Culture supernatant proteins of a sorafenib-resistant Staphylococcus aureus NCTC 8325 isolate (third selection), DMSO vehicle [1-290 of 580]

S. aureus NCTC 8325 was selected for sorafenib resistance, and this is the third resistant isolate. Bacteria grown for 5 h were resuspended in fresh medium at a defined density and incubated with DMSO vehicle for 75 min. The secreted protein fraction was recovered from the filtered supernatant.

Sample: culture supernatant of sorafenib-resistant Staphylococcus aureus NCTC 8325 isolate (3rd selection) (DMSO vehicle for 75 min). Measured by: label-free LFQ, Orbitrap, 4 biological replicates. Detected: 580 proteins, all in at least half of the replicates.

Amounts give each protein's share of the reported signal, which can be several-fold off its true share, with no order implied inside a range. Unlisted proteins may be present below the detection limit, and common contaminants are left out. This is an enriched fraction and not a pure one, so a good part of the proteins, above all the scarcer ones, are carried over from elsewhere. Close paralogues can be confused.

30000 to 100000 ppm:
  hly, Alpha-hemolysin: usual location: secreted
  isaA, Probable transglycosylase IsaA: usual location: secreted
  lipA, Lipase 1: usual location: secreted
  ltaS, Lipoteichoic acid synthase: usual location: cell membrane and secreted
  splB, Serine protease SplB: usual location: secreted

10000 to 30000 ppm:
  atl, Bifunctional autolysin: usual location: secreted
  eno, Enolase: usual location: cytoplasm and secreted
  fusA, Elongation factor G: usual location: cytoplasm
  lip2, Lipase 2: usual location: secreted
  pflB, Formate acetyltransferase: usual location: cytoplasm
  SAOUHSC_00094, Uncharacterized protein SAOUHSC_00094: usual location: secreted
  SAOUHSC_00617, Uncharacterized protein
  SAOUHSC_00897, GP-PDE domain-containing protein
  SAOUHSC_00918, Truncated MHC class II analog protein
  SAOUHSC_02171, Staphylokinase
  SAOUHSC_02243, Uncharacterized leukocidin-like protein 2
  SAOUHSC_02979, N-acetylmuramoyl-L-alanine amidase domain-containing protein SAOUHSC_02979: usual location: secreted
  splD, Serine protease SplD: usual location: secreted
  tuf, Elongation factor Tu: usual location: cytoplasm

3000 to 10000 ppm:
  adh, Alcohol dehydrogenase
  ahpC, Alkyl hydroperoxide reductase C
  chp, Chemotaxis inhibitory protein
  fda, Fructose-bisphosphate aldolase class 1
  fhs, Formate--tetrahydrofolate ligase
  hlgB, Gamma-hemolysin component B
  hlgC, Gamma-hemolysin component C
  ldh2, L-lactate dehydrogenase 2
  plc, 1-phosphatidylinositol phosphodiesterase
  rocA, 1-pyrroline-5-carboxylate dehydrogenase
  rplY, 50S ribosomal protein L25
  SAOUHSC_00284, 5'-nucleotidase, lipoprotein e(P4) family
  SAOUHSC_00574, Phosphate acetyltransferase
  SAOUHSC_00671, Probable autolysin SsaALP
  SAOUHSC_00795, Glyceraldehyde-3-phosphate dehydrogenase
  SAOUHSC_00818, Thermonuclease
  SAOUHSC_01041, Pyruvate dehydrogenase E1 component subunit beta
  SAOUHSC_01043, Dihydrolipoyl dehydrogenase
  SAOUHSC_01114, Fibrinogen-binding protein
  SAOUHSC_01337, Transketolase
  SAOUHSC_01490, DNA-binding protein HU, putative
  SAOUHSC_01944, DUF4888 domain-containing protein
  SAOUHSC_02161, MHC class II analog protein
  SAOUHSC_02241, Uncharacterized leukocidin-like protein 1
  SAOUHSC_02971, Neutral metalloproteinase
  sbi, Immunoglobulin-binding protein Sbi
  scn, Staphylococcal complement inhibitor
  sdrC, Serine-aspartate repeat-containing protein C
  splA, Serine protease SplA
  splC, Serine protease SplC
  splE, Serine protease SplE
  splF, Serine protease SplF
  ssaA2, Staphylococcal secretory antigen ssaA2
  sspB, Staphopain B
  sspP, Staphopain A
  sucC, Succinate--CoA ligase [ADP-forming] subunit beta
  tsf, Elongation factor Ts

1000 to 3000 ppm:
  ackA, Acetate kinase
  aldA, Putative aldehyde dehydrogenase AldA
  asp23, Alkaline shock protein 23
  deoD, Purine nucleoside phosphorylase DeoD-type
  dnaK, Chaperone protein DnaK
  esaA, Type VII secretion system accessory factor EsaA
  frr, Ribosome-recycling factor
  ftsZ, Cell division protein FtsZ
  gcvH, Glycine cleavage system H protein
  gcvT, Aminomethyltransferase
  glmS, Glutamine--fructose-6-phosphate aminotransferase [isomerizing]
  glpD, Aerobic glycerol-3-phosphate dehydrogenase
  glpK, Glycerol kinase
  groEL, Chaperonin GroEL
  guaB, Inosine-5'-monophosphate dehydrogenase
  hld, Delta-hemolysin
  hysA, Hyaluronate lyase
  infB, Translation initiation factor IF-2
  katA, Catalase
  ldh1, L-lactate dehydrogenase 1
  mqo, Probable malate:quinone oxidoreductase
  pckA, Phosphoenolpyruvate carboxykinase (ATP)
  pdp, Pyrimidine-nucleoside phosphorylase
  pgi, Glucose-6-phosphate isomerase
  pgk, Phosphoglycerate kinase
  prsA, Foldase protein PrsA
  pyk, Pyruvate kinase
  rocD, Ornithine aminotransferase
  rplA, Large ribosomal subunit protein uL1
  rplC, Large ribosomal subunit protein uL3
  rplE, Large ribosomal subunit protein uL5
  rplF, Large ribosomal subunit protein uL6
  rplJ, Large ribosomal subunit protein uL10
  rplK, Large ribosomal subunit protein uL11
  rplL, Large ribosomal subunit protein bL12
  rplM, Large ribosomal subunit protein uL13
  rplO, Large ribosomal subunit protein uL15
  rplQ, Large ribosomal subunit protein bL17
  rplU, Large ribosomal subunit protein bL21
  rplV, Large ribosomal subunit protein uL22
  rpmD, Large ribosomal subunit protein uL30
  rpoA, DNA-directed RNA polymerase subunit alpha
  rpoB, DNA-directed RNA polymerase subunit beta
  rpoC, DNA-directed RNA polymerase subunit beta'
  rpsB, Small ribosomal subunit protein uS2
  rpsE, Small ribosomal subunit protein uS5
  rpsF, Small ribosomal subunit protein bS6
  rpsH, Small ribosomal subunit protein uS8
  rpsI, Small ribosomal subunit protein uS9
  rpsP, Small ribosomal subunit protein bS16
  SAOUHSC_00025, Gram-positive cocci surface proteins LPxTG domain-containing protein
  SAOUHSC_00192, Coagulase
  SAOUHSC_00256, Peptidase C51 domain-containing protein
  SAOUHSC_00400, FKLRK protein
  SAOUHSC_00532, Putative pyridoxal phosphate-dependent acyltransferase
  SAOUHSC_00634, ABC transporter, substrate-binding protein, putative
  SAOUHSC_00717, DM13 domain-containing protein
  SAOUHSC_00878, Type II NADH:quinone oxidoreductase
  SAOUHSC_00895, Glutamate dehydrogenase
  SAOUHSC_00906, Uncharacterized protein SAOUHSC_00906
  SAOUHSC_00997, Uncharacterized protein SAOUHSC_00997
  SAOUHSC_01029, Phosphoenolpyruvate-protein phosphotransferase
  SAOUHSC_01040, Pyruvate dehydrogenase E1 component subunit alpha
  SAOUHSC_01042, Dihydrolipoamide acetyltransferase component of pyruvate dehydrogenase complex
  SAOUHSC_01199, 3-oxoacyl-[acyl-carrier-protein] reductase
  SAOUHSC_01218, Succinyl-CoA ligase
  SAOUHSC_01287, Glutamine synthetase
  SAOUHSC_01347, Aconitate hydratase
  SAOUHSC_01493, Small ribosomal subunit protein bS1
  SAOUHSC_01605, 6-phosphogluconate dehydrogenase, decarboxylating
  SAOUHSC_01819, Putative universal stress protein SAOUHSC_01819
  SAOUHSC_01901, Transaldolase
  SAOUHSC_02043, Phage head protein, putative
  SAOUHSC_02366, Fructose-bisphosphate aldolase
  SAOUHSC_02466, Truncated MHC class II analog protein
  SAOUHSC_02576, Secretory antigen SsaA, putative
  SAOUHSC_02577, Putative 2-hydroxyacid dehydrogenase SAOUHSC_02577
  SAOUHSC_02860, HMG-CoA synthase, putative
  sasF, Surface protein F
  sdrD, Serine-aspartate repeat-containing protein D
  serS, Serine--tRNA ligase
  sle1, N-acetylmuramoyl-L-alanine amidase sle1
  sodA, Superoxide dismutase [Mn] 1
  tig, Trigger factor
  tpiA, Triosephosphate isomerase
  trxA, Thioredoxin

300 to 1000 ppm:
  acpP, Acyl carrier protein
  adk, Adenylate kinase
  ahpF, Alkyl hydroperoxide reductase subunit F
  ald1, Alanine dehydrogenase 1
  ald2, Alanine dehydrogenase 2
  arcA, Arginine deiminase
  argF, Ornithine carbamoyltransferase
  argS, Arginine--tRNA ligase
  asnS, Asparagine--tRNA ligase
  atpD, ATP synthase subunit beta
  clfA, Clumping factor A
  clfB, Clumping factor B
  clpC, ATP-dependent Clp protease ATP-binding subunit ClpC
  clpP, ATP-dependent Clp protease proteolytic subunit
  clpX, ATP-dependent Clp protease ATP-binding subunit ClpX
  cntA, Metal-staphylopine-binding protein CntA
  codY, Global transcriptional regulator CodY
  dltA, D-alanine--D-alanyl carrier protein ligase
  ebpS, Elastin-binding protein EbpS
  efp, Elongation factor P
  fbp, Fructose-1,6-bisphosphatase class 3
  folD, Bifunctional protein FolD
  ftnA, Bacterial non-heme ferritin
  ftsA, Cell division protein FtsA
  fumC, Fumarate hydratase class II
  gatA, Glutamyl-tRNA(Gln) amidotransferase subunit A
  gatB, Aspartyl/glutamyl-tRNA(Asn/Gln) amidotransferase subunit B
  gcvPA, Probable glycine dehydrogenase (decarboxylating) subunit 1
  gcvPB, Probable glycine dehydrogenase (decarboxylating) subunit 2
  glmM, Phosphoglucosamine mutase
  gltX, Glutamate--tRNA ligase
  glyA, Serine hydroxymethyltransferase
  glyQS, Glycine--tRNA ligase
  gpmI, 2,3-bisphosphoglycerate-independent phosphoglycerate mutase
  greA, Transcription elongation factor GreA
  grpE, Protein GrpE
  guaA, GMP synthase [glutamine-hydrolyzing]
  hchA, Protein/nucleic acid deglycase HchA
  hemL1, Glutamate-1-semialdehyde 2,1-aminomutase 1
  hpf, Ribosome hibernation promotion factor
  ileS, Isoleucine--tRNA ligase
  isdA, Iron-regulated surface determinant protein A
  lysS, Lysine--tRNA ligase
  lytM, Glycyl-glycine endopeptidase LytM
  menB, 1,4-dihydroxy-2-naphthoyl-CoA synthase
  metG, Methionine--tRNA ligase
  nagD, Acid sugar phosphatase
  ndk, Nucleoside diphosphate kinase
  nusA, Transcription termination/antitermination protein NusA
  nusG, Transcription termination/antitermination protein NusG
  oatA, O-acetyltransferase OatA
  odhA, 2-oxoglutarate dehydrogenase E1 component
  odhB, Dihydrolipoyllysine-residue succinyltransferase component of 2-oxoglutarate dehydrogenase complex
  pdxS, Pyridoxal 5'-phosphate synthase subunit PdxS
  pfkA, ATP-dependent 6-phosphofructokinase
  pheT, Phenylalanine--tRNA ligase beta subunit
  pnp, Polyribonucleotide nucleotidyltransferase
  ppaC, Probable manganese-dependent inorganic pyrophosphatase
  pyrG, CTP synthase
  qoxA, Probable quinol oxidase subunit 2
  rnj1, Ribonuclease J 1
  rnj2, Ribonuclease J 2
  rplB, Large ribosomal subunit protein uL2
  rplD, Large ribosomal subunit protein uL4
  rplI, Large ribosomal subunit protein bL9
  rplN, Large ribosomal subunit protein uL14
  rplS, Large ribosomal subunit protein bL19
  rplT, Large ribosomal subunit protein bL20
  rplW, Large ribosomal subunit protein uL23
  rplX, Large ribosomal subunit protein uL24
  rpmC, Large ribosomal subunit protein uL29
  rpsC, Small ribosomal subunit protein uS3
  rpsD, Small ribosomal subunit protein uS4
  rpsG, Small ribosomal subunit protein uS7
  rpsK, Small ribosomal subunit protein uS11
  rpsM, Small ribosomal subunit protein uS13
  rpsQ, Small ribosomal subunit protein uS17
  SAOUHSC_00002, DNA polymerase III subunit beta
  SAOUHSC_00074, Periplasmic binding protein, putative
  SAOUHSC_00113, Aldehyde-alcohol dehydrogenase
  SAOUHSC_00153, Alpha-keto-acid decarboxylase
  SAOUHSC_00204, nitric oxide dioxygenase
  SAOUHSC_00253, Uncharacterized protein
  SAOUHSC_00336, Probable acetyl-CoA acyltransferase
  SAOUHSC_00371, General stress protein 17M-like domain-containing protein
  SAOUHSC_00405, Uncharacterized lipoprotein SAOUHSC_00405
  SAOUHSC_00488, Cysteine synthase
  SAOUHSC_00536, Branched-chain-amino-acid aminotransferase
  SAOUHSC_00553, 3-hexulose-6-phosphate synthase
  SAOUHSC_00742, Ribonucleoside-diphosphate reductase
  SAOUHSC_00785, Thioredoxin reductase
  SAOUHSC_00808, DUF5067 domain-containing protein
  SAOUHSC_00834, Thioredoxin, putative
  SAOUHSC_00835, Arsenate reductase
  SAOUHSC_00851, Iron-sulfur cluster assembly SufBD family protein SAOUHSC_00851
  SAOUHSC_00921, 3-oxoacyl-[acyl-carrier-protein] synthase 2
  SAOUHSC_00927, Oligopeptide ABC transporter, substrate-binding protein, putative
  SAOUHSC_00937, Oligopeptidase F
  SAOUHSC_00951, Putative phosphoesterase SAOUHSC_00951
  SAOUHSC_01064, Pyruvate carboxylase
  SAOUHSC_01145, Penicillin-binding protein 1
  SAOUHSC_01192, Uncharacterized protein
  SAOUHSC_01198, Malonyl CoA-acyl carrier protein transacylase
  SAOUHSC_01415, VOC domain-containing protein
  SAOUHSC_01430, PTS system glucose-specific EIIA component
  SAOUHSC_01467, Penicillin-binding protein 2
  SAOUHSC_01584, Uncharacterized protein
  SAOUHSC_01626, Proline dipeptidase, putative
  SAOUHSC_01652, Penicillin-binding protein 3
  SAOUHSC_01801, Isocitrate dehydrogenase
  SAOUHSC_01810, NADP-dependent malic enzyme, putative
  SAOUHSC_01814, UspA domain-containing protein
  SAOUHSC_01815, UPF0173 metal-dependent hydrolase SAOUHSC_01815
  SAOUHSC_01850, Catabolite control protein A
  SAOUHSC_01857, FtsK domain-containing protein
  SAOUHSC_01858, tRNA-binding domain-containing protein
  SAOUHSC_01867, D-alanine aminotransferase
  SAOUHSC_01868, Putative dipeptidase SAOUHSC_01868
  SAOUHSC_01918, Excalibur calcium-binding domain-containing protein
  SAOUHSC_01977, UPF0342 protein SAOUHSC_01977
  SAOUHSC_01987, Glucosamine-6-phosphate isomerase
  SAOUHSC_01999, thioredoxin-dependent peroxiredoxin
  SAOUHSC_02022, Phage tail fiber protein, putative
  SAOUHSC_02042, Phi Mu50B-like protein
  SAOUHSC_02044, Conserved hypothetical phage protein
  SAOUHSC_02057, dUTP diphosphatase
  SAOUHSC_02071, Single-strand DNA-binding protein, putative
  SAOUHSC_02073, Conserved hypothetical phage protein
  SAOUHSC_02092, Aminopeptidase PepS, putative
  SAOUHSC_02150, Thioredoxin family protein
  SAOUHSC_02257, Membrane anchored protein
  SAOUHSC_02381, Ferritin/DPS domain-containing protein
  SAOUHSC_02409, Arginase
  SAOUHSC_02423, Probable uridylyltransferase SAOUHSC_02423
  SAOUHSC_02708, Gamma-hemolysin h-gamma-ii subunit, putative
  SAOUHSC_02788, Uncharacterized lipoprotein SAOUHSC_02788
  SAOUHSC_02933, Betaine-aldehyde dehydrogenase
  SAOUHSC_02978, Phage infection protein, putative
  sarR, HTH-type transcriptional regulator SarR
  sl11, Staphylococcal superantigen-like 11
  sodM, Superoxide dismutase [Mn/Fe] 2
  ssaA, Staphylococcal secretory antigen SsaA
  tarI, Ribitol-5-phosphate cytidylyltransferase 1
  thrS, Threonine--tRNA ligase
  tpx, Probable thiol peroxidase
  traP, Signal transduction protein TRAP
  upp, Uracil phosphoribosyltransferase
  valS, Valine--tRNA ligase

Toxins and exoproteases dominate the top of this supernatant. The serine protease SplB and alpha-hemolysin lead the list, the other serine proteases of the spl cluster (SplA, C, D, E and F) are detected, and so are gamma-hemolysin components, leukocidin-like proteins and staphopains. Values are each protein's share of the total measured signal, not absolute amounts.